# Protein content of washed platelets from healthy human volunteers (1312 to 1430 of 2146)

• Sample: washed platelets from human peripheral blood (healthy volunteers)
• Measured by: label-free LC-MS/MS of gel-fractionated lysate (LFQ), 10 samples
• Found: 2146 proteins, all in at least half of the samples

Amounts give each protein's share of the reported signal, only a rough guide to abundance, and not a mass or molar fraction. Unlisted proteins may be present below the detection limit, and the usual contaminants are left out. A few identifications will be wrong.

1312. GAS2L1 [E7EQM6]: 22 ppm
1313. F2 [P00734]: 22 ppm
1314. AFG3L2 [Q9Y4W6]: 22 ppm
1315. ZC3HAV1 [Q7Z2W4]: 22 ppm
1316. DOCK10 [Q96BY6]: 22 ppm
1317. EFNB1 [P98172]: 22 ppm
1318. MARS1 [P56192]: 22 ppm
1319. NDUFB3 [O43676]: 22 ppm
1320. DHX29 [Q7Z478]: 22 ppm
1321. PPP1R3E [Q9H7J1]: 22 ppm
1322. PLXNB3 [Q9ULL4]: 21 ppm
1323. LPP [Q93052]: 21 ppm
1324. UBR1 [Q8IWV7]: 21 ppm
1325. ELOVL7 [D6RE10]: 21 ppm
1326. ASAH1 [E7EMM4]: 21 ppm
1327. MAN2A2 [P49641]: 21 ppm
1328. EIF3M [Q7L2H7]: 21 ppm
1329. ARL6IP1 [Q15041]: 21 ppm
1330. LAMC1 [P11047]: 21 ppm
1331. PURA [Q00577]: 21 ppm
1332. NDUFA10 [O95299]: 21 ppm
1333. TUBG1 [P23258]: 21 ppm
1334. EMC1 [Q8N766]: 21 ppm
1335. TMEM33 [P57088]: 21 ppm
1336. TTLL12 [Q14166]: 21 ppm
1337. NAP1L4 [Q99733]: 21 ppm
1338. CUTA [C9IZG4]: 21 ppm
1339. EIF6 [P56537]: 21 ppm
1340. MT-ATP8 [P03928]: 21 ppm
1341. SLC25A24 [Q6NUK1]: 21 ppm
1342. YOD1 [Q5VVQ6]: 20 ppm
1343. PLGRKT [Q9HBL7]: 20 ppm
1344. HDHD3 [Q9BSH5]: 20 ppm
1345. EPS15L1 [Q9UBC2]: 20 ppm
1346. GGCT [O75223]: 20 ppm
1347. MAT2A [P31153]: 20 ppm
1348. NAGK [Q9UJ70]: 20 ppm
1349. CELF2 [O95319]: 20 ppm
1350. DPP7 [Q9UHL4]: 20 ppm
1351. HACD4 [Q5VWC8]: 20 ppm
1352. PLCB3 [Q01970]: 20 ppm
1353. TBC1D15 [Q8TC07]: 20 ppm
1354. BCAP29 [Q9UHQ4]: 20 ppm
1355. VAT1 [Q99536]: 20 ppm
1356. GALK1 [P51570]: 20 ppm
1357. MYCT1 [Q8N699]: 20 ppm
1358. APCS [P02743]: 20 ppm
1359. GNB5 [O14775]: 20 ppm
1360. FHIP2A [Q5W0V3]: 20 ppm
1361. MAVS [Q7Z434]: 20 ppm
1362. NDUFS2 [O75306]: 20 ppm
1363. RAB3GAP1 [Q15042]: 20 ppm
1364. PIK3CG [P48736]: 20 ppm
1365. YKT6 [O15498]: 20 ppm
1366. ALDH6A1 [Q02252]: 20 ppm
1367. NDUFC2 [O95298]: 20 ppm
1368. NUDT2 [P50583]: 20 ppm
1369. CNPY2 [Q9Y2B0]: 20 ppm
1370. GCA [H7BXD5]: 20 ppm
1371. HIBADH [P31937]: 20 ppm
1372. PSMF1 [Q92530]: 20 ppm
1373. RGS6 [P49758]: 19 ppm
1374. NDUFB5 [O43674]: 19 ppm
1375. MICU2 [Q8IYU8]: 19 ppm
1376. PRKCQ [Q04759]: 19 ppm
1377. TC2N [Q8N9U0]: 19 ppm
1378. HTATIP2 [Q9BUP3]: 19 ppm
1379. WDR13 [Q9H1Z4]: 19 ppm
1380. TTC27 [Q6P3X3]: 19 ppm
1381. AP1G2 [O75843]: 19 ppm
1382. GLTP [Q9NZD2]: 19 ppm
1383. ADK [P55263]: 19 ppm
1384. UCHL3 [P15374]: 19 ppm
1385. EFEMP1 [Q12805]: 19 ppm
1386. PSMB5 [P28074]: 19 ppm
1387. RAB30 [Q15771]: 19 ppm
1388. CFB [B4E1Z4]: 19 ppm
1389. CTPS2 [Q9NRF8]: 19 ppm
1390. ARHGEF2 [Q92974]: 19 ppm
1391. CLASP1 [Q7Z460]: 19 ppm
1392. NSFL1C [Q9UNZ2]: 19 ppm
1393. LARS [F5H698]: 19 ppm
1394. PFDN2 [Q9UHV9]: 18 ppm
1395. PITHD1 [Q9GZP4]: 18 ppm
1396. SMAP1 [Q8IYB5]: 18 ppm
1397. PAIP1 [D6REB4]: 18 ppm
1398. ATP6V1C1 [P21283]: 18 ppm
1399. SORT1 [Q99523]: 18 ppm
1400. VIL1 [P09327]: 18 ppm
1401. LRRC57 [Q8N9N7]: 18 ppm
1402. SNX5 [Q9Y5X3]: 18 ppm
1403. LSS [P48449]: 18 ppm
1404. COX6A1P2 [Q5T8I0]: 18 ppm
1405. SNCA [P37840]: 18 ppm
1406. TAP1 [Q03518]: 18 ppm
1407. PI4KA [J3KN10]: 18 ppm
1408. SEC62 [F8WF48]: 18 ppm
1409. LACTB2 [Q53H82]: 18 ppm
1410. NAA15 [Q9BXJ9]: 18 ppm
1411. BPNT1 [O95861]: 18 ppm
1412. TSPAN14 [Q8NG11]: 18 ppm
1413. CRAT [P43155]: 18 ppm
1414. LETM1 [O95202]: 18 ppm
1415. DPM3 [Q9P2X0]: 18 ppm
1416. PEX11B [O96011]: 18 ppm
1417. SEC23IP [F5H0L8]: 18 ppm
1418. ABCC1 [P33527]: 18 ppm
1419. KANK2 [Q63ZY3]: 18 ppm
1420. EIF3D [O15371]: 18 ppm
1421. SKIC3 [Q6PGP7]: 17 ppm
1422. SDF2L1 [Q9HCN8]: 17 ppm
1423. EIF3C [Q99613]: 17 ppm
1424. APOE [P02649]: 17 ppm
1425. HSD17B11 [D6RCD0]: 17 ppm
1426. GFUS [Q13630]: 17 ppm
1427. TMBIM1 [F8WDY4]: 17 ppm
1428. BDNF [P23560]: 17 ppm
1429. ANKRD28 [O15084]: 17 ppm
1430. ZC3HAV1L [Q96H79]: 17 ppm